## Oryza sativa Os06g0136000 Hypersensitive-induced reaction protein 4

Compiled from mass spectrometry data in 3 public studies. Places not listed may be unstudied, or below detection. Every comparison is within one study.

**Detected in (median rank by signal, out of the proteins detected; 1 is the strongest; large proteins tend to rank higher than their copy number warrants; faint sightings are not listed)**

• seed	#1800 of 6000 (1 study)
• shoot (Oryza sativa with Rhizoctonia solani)	#2100 of 4300 (1 study)
• shoot	#2100 of 4300 (1 study)
• leaf	#2900 of 7700 (2 studies, 1600 to 4100)